## Phosphatidylserine and phosphatidylinositol species in E13.5 mouse embryonic cortex (Mboat7 heterozygous)

Cerebral cortices were dissected from E13.5 mouse embryos heterozygous for Mboat7, the littermate controls used for Mboat7 knockouts. MBOAT7 (LPLAT11) attaches arachidonic acid to lysophosphatidylinositol during phospholipid remodeling. At this stage indirect neurogenesis is under way in the cortex. Selected phosphatidylserine (PS) and phosphatidylinositol (PI) species were measured by targeted LC-MS/MS.

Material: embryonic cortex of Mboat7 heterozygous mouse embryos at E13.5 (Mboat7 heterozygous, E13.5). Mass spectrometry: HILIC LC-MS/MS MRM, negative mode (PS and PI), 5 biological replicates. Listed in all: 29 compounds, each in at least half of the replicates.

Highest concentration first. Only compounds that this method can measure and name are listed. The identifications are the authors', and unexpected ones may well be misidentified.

| Rank | Name |
| --- | --- |
| 1 | PI 38:4 |
| 2 | PS 40:6 |
| 3 | PS 36:1 |
| 4 | PS 34:1 |
| 5 | PS 38:4 |
| 6 | PS 40:5 |
| 7 | PS 40:4 |
| 8 | PI 38:5 |
| 9 | PI 38:3 |
| 10 | PS 36:2 |
| 11 | PS 38:3 |
| 12 | PI 36:4 |
| 13 | PS 42:5 |
| 14 | PS 40:3 |
| 15 | PS 34:0 |
| 16 | PS 36:0 |
| 17 | PI 36:3 |
| 18 | PI 38:2 |
| 19 | PI 36:2 |
| 20 | PI 40:5 |
| 21 | PI 40:6 |
| 22 | PI 40:4 |
| 23 | PI 34:1 |
| 24 | PI 34:2 |
| 25 | PI 38:6 |
| 26 | PI 36:1 |
| 27 | PI 40:7 |
| 28 | PI 40:3 |
| 29 | PI 34:0 |

PI 38:4, which typically carries stearate and arachidonate, ranks first. PS 40:6, likely carrying docosahexaenoic acid, comes second. PI species with monounsaturated or very long polyunsaturated chains are minor. Only a chosen set of PS and PI species was monitored.